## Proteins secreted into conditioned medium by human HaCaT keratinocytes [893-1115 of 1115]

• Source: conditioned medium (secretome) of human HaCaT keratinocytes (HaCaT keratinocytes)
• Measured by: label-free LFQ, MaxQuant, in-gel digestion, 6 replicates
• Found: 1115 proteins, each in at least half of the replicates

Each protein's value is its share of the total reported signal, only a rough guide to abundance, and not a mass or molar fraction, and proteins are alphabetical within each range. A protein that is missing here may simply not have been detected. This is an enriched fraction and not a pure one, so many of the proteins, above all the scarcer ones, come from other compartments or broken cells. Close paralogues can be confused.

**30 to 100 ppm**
• ABCE1 — usual location: cytoplasm and mitochondrion
• ACTL6A — usual location: nucleus
• ACY1 — usual location: cytoplasm
• ADAM17 — usual location: cell membrane
• ADGRG1 — usual location: cell membrane and secreted
• ADPRS — usual location: nucleus and cytoplasm
• COL6A1 — usual location: secreted and extracellular space
• COLGALT1 — usual location: endoplasmic reticulum
• COPB1 — usual location: cytoplasm and Golgi
• CPNE1 — usual location: nucleus and cytoplasm
• CPNE3 — usual location: nucleus and cytoplasm
• CPSF6 — usual location: nucleus and nucleoplasm
• CRIP2
• DAZAP1 — usual location: cytoplasm and nucleus
• DBI — usual location: endoplasmic reticulum and Golgi
• DCPS — usual location: cytoplasm and nucleus
• DDX17 — usual location: nucleus and nucleolus
• DHX15 — usual location: nucleus and nucleolus
• DNAJB11 — usual location: endoplasmic reticulum
• DNPEP — usual location: cytoplasm
• ECI1 — usual location: mitochondrion
• EHD1/EHD3 — usual location: recycling endosome membrane and early endosome membrane
• EIF4H — usual location: cytoplasm and perinuclear region
• EIF5 — usual location: cytoplasm
• ENOPH1 — usual location: cytoplasm and nucleus
• FEN1 — usual location: nucleus and nucleolus
• FLRT3 — usual location: cell membrane and presynaptic cell membrane
• FSTL1 — usual location: secreted
• GAA — usual location: lysosome
• GALNT3 — usual location: Golgi
• GNB1
• GUSB — usual location: lysosome
• HCFC1 — usual location: cytoplasm and nucleus
• HNRNPM — usual location: nucleus and nucleolus
• HNRNPUL2 — usual location: nucleus
• HSPA2 — usual location: cytoplasm and cytoskeleton
• HSPBP1
• IDI1 — usual location: peroxisome
• IL1RAP — usual location: cell membrane and secreted
• IMPA1 — usual location: cytoplasm
• IRF6 — usual location: nucleus and cytoplasm
• ITGA3 — usual location: cell membrane and cell projection
• KIF23 — usual location: nucleus and cytoplasm
• KRT13
• MATR3 — usual location: nucleus
• MGAT2 — usual location: Golgi
• NAGA — usual location: lysosome
• NAP1L4 — usual location: nucleus and cytoplasm
• NMT1 — usual location: cytoplasm and cytosol
• OSMR — usual location: membrane
• PCBD1 — usual location: cytoplasm and nucleus
• PLOD2 — usual location: rough endoplasmic reticulum membrane
• PLPBP
• PLS1 — usual location: cytoplasm and cell projection
• PNPO
• PPP1CB — usual location: cytoplasm and nucleus
• PPP1R7 — usual location: nucleus
• PPP5C — usual location: nucleus and cytoplasm
• PRSS23 — usual location: secreted
• PSMC2 — usual location: cytoplasm
• PSMD12
• PSMD14
• PSMD6
• PSMF1 — usual location: cytoplasm and endoplasmic reticulum
• PYCARD — usual location: cytoplasm and inflammasome
• RBM3 — usual location: nucleus and cytoplasm
• RBM8A — usual location: nucleus and cytoplasm
• RCC1 — usual location: nucleus and chromosome
• ROBO1/ROBO2 — usual location: cell membrane and cell projection
• RPL22 — usual location: cytoplasm
• RPLP2
• RPS18 — usual location: cytoplasm
• RPS8 — usual location: cytoplasm and membrane
• RTN4RL1 — usual location: cell membrane and membrane raft
• S100A16 — usual location: nucleus and nucleolus
• SDCBP2 — usual location: cytoplasm and nucleus
• SEC24C — usual location: cytoplasmic vesicle and copii-coated vesicle membrane
• SERBP1 — usual location: cytoplasm and nucleus
• SLPI — usual location: secreted
• SMPD1 — usual location: lysosome and lipid droplet
• SNRPA/SNRPB2 — usual location: nucleus
• SULF2 — usual location: endoplasmic reticulum and Golgi
• SWAP70 — usual location: cytoplasm and cell membrane
• TAF15 — usual location: nucleus and cytoplasm
• TATDN1 — usual location: nucleus
• TES — usual location: cytoplasm and cell junction
• THUMPD1
• TSNAX — usual location: cytoplasm and perinuclear region
• TTLL12 — usual location: cytoplasm and midbody
• TYMP
• UBA3
• UBE2K — usual location: cytoplasm
• UNC5B — usual location: cell membrane and membrane raft
• USP39 — usual location: nucleus
• WDR77 — usual location: nucleus and cytoplasm
• XPOT — usual location: nucleus and cytoplasm
• XYLT2 — usual location: Golgi and secreted

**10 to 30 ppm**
• ACYP1
• AMIGO2 — usual location: cell membrane and nucleus
• ANXA4 — usual location: zymogen granule membrane
• ANXA5
• AP2B1 — usual location: cell membrane and membrane
• AP2M1 — usual location: cell membrane and membrane
• ARMT1
• ARSA — usual location: endoplasmic reticulum and lysosome
• ATP6AP1 — usual location: endoplasmic reticulum and cytoplasmic vesicle
• AXL — usual location: cell membrane
• B3GAT3 — usual location: Golgi
• B3GNT2 — usual location: Golgi
• BCAT1 — usual location: cytoplasm
• BCL2L13 — usual location: mitochondrion and nucleus
• BTD — usual location: secreted and extracellular space
• CAPNS1 — usual location: cytoplasm and cell membrane
• CASK — usual location: nucleus and cytoplasm
• CD276 — usual location: membrane
• CDV3 — usual location: cytoplasm
• CFH — usual location: secreted
• CHID1 — usual location: secreted and lysosome
• CIAPIN1 — usual location: cytoplasm and nucleus
• CNN3
• COL16A1 — usual location: secreted and extracellular space
• COL4A1/COL4A5 — usual location: secreted and extracellular space
• COPS3 — usual location: cytoplasm and nucleus
• COPS5 — usual location: cytoplasm and cytosol
• COPS6 — usual location: nucleus and cytoplasm
• CRK — usual location: cytoplasm and cell membrane
• DCTN2 — usual location: cytoplasm and cytoskeleton
• DLG1 — usual location: cell membrane and basolateral cell membrane
• DNAJC9 — usual location: nucleus and cytoplasm
• DYNC1H1 — usual location: cytoplasm and cytoskeleton
• EFNB2 — usual location: cell membrane and cell junction
• ENAH — usual location: cytoplasm and cytoskeleton
• ENTPD6 — usual location: Golgi and secreted
• EXTL2 — usual location: endoplasmic reticulum and secreted
• FAHD1 — usual location: mitochondrion and cytoplasm
• FAM3C — usual location: secreted and cytoplasmic vesicle
• FNTA
• GBE1
• GNPNAT1 — usual location: Golgi and endosome membrane
• GSPT1
• GYG1 — usual location: cytoplasm and nucleus
• HADH — usual location: mitochondrion
• HAT1 — usual location: nucleus and mitochondrion
• HMGCS1 — usual location: cytoplasm
• JAG2 — usual location: membrane
• KPNA6/KPNA5/KPNA1
• KRT6A/KRT6C
• KRT7 — usual location: cytoplasm
• LARS1 — usual location: cytoplasm
• LHPP — usual location: cytoplasm and nucleus
• LYPLA1 — usual location: cytoplasm and cell membrane
• MAN2B2 — usual location: secreted
• MAP4 — usual location: cytoplasm and cytoskeleton
• MCM4 — usual location: nucleus and chromosome
• MEAK7 — usual location: membrane and cytoplasm
• METRNL — usual location: secreted
• MIX23
• MRC2 — usual location: membrane
• MTREX — usual location: nucleus and nucleoplasm
• MVD — usual location: cytoplasm
• MVP — usual location: cytoplasm and nucleus
• NAE1 — usual location: cell membrane
• NEU1 — usual location: lysosome and cell membrane
• NIBAN1 — usual location: cytoplasm and membrane
• NPM3 — usual location: nucleus and nucleolus
• NT5C2 — usual location: cytoplasm and cytosol
• NUDCD1 — usual location: cytoplasm and nucleus
• NXN — usual location: cytoplasm and cytosol
• OAF
• PAFAH1B2 — usual location: cytoplasm
• PICALM — usual location: cell membrane and membrane
• PITHD1 — usual location: cytoplasm
• PITPNA — usual location: cytoplasm and nucleus
• POLR2H — usual location: nucleus and nucleolus
• PPIC — usual location: cytoplasm
• PPP6C — usual location: mitochondrion and cytoplasm
• PSMC4 — usual location: cytoplasm and nucleus
• PSMD7
• PSMG1 — usual location: cytoplasm and endoplasmic reticulum
• PURA — usual location: nucleus
• RCN2 — usual location: endoplasmic reticulum
• RPA1 — usual location: nucleus and pml body
• RPL27 — usual location: cytoplasm and cytosol
• RPRD1B — usual location: nucleus
• RPS15A — usual location: cytoplasm and nucleus
• RPS20 — usual location: cytoplasm
• RPS25 — usual location: cytoplasm
• RPS3A — usual location: cytoplasm and nucleus
• RPS5 — usual location: cytoplasm and nucleus
• RPS7 — usual location: cytoplasm and cytoskeleton
• SAE1 — usual location: nucleus
• SBDS — usual location: cytoplasm and nucleus
• SEPTIN10 — usual location: cytoplasm and cytoskeleton
• SF3A2 — usual location: nucleus
• SH3BGRL3 — usual location: cytoplasm and cytosol
• SLC1A5 — usual location: cell membrane and melanosome
• SLC7A5/SLC7A7/SLC7A6 — usual location: apical cell membrane and cell membrane
• SNRPF — usual location: cytoplasm and cytosol
• SOD2 — usual location: mitochondrion
• SRM
• SRP9 — usual location: cytoplasm
• STC2 — usual location: secreted
• SUGT1 — usual location: cytoplasm and nucleus
• TJP1 — usual location: cell membrane and cell junction
• TKFC
• TNFRSF21 — usual location: cell membrane
• TRAP1 — usual location: mitochondrion
• TSPAN14 — usual location: cell membrane
• UPF1 — usual location: cytoplasm and p-body
• UROD — usual location: cytoplasm and cytosol
• XRN2 — usual location: nucleus and nucleolus
• YBX1 — usual location: cytoplasm and nucleus

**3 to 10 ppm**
• EPS8L2 — usual location: cytoplasm and cell projection
• FTO — usual location: nucleus and cytoplasm
• GTF2I — usual location: cytoplasm and nucleus
• HUWE1 — usual location: cytoplasm and nucleus
• NDRG1 — usual location: cytoplasm and cytosol
• NHLRC2 — usual location: cytoplasm and cytosol
• NTN4 — usual location: secreted and extracellular space
• PAFAH1B3 — usual location: cytoplasm
• PUDP
• RMDN3 — usual location: mitochondrion and cytoplasm
• SNRPA1 — usual location: nucleus